SCO4411 – Calcium binding protein, Streptomyces coelicolor

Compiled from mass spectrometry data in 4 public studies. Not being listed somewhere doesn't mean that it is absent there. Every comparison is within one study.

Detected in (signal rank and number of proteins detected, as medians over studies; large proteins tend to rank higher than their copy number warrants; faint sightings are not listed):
cultured cells; rank 750 of 1900 (4 studies, 510 to 950)

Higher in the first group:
65 h vs 33 h after inoculation (after vs before phosphate depletion) — mycelium of Streptomyces coelicolor M1152 from batch fermentations — 2.3× (n=3)

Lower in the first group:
strain 2H1I vs wild type — Streptomyces coelicolor colonies grown on SFM agar — 2.2× (n=3)
strain 9H1A vs wild type — Streptomyces coelicolor colonies grown on SFM agar — 2.8× (n=3)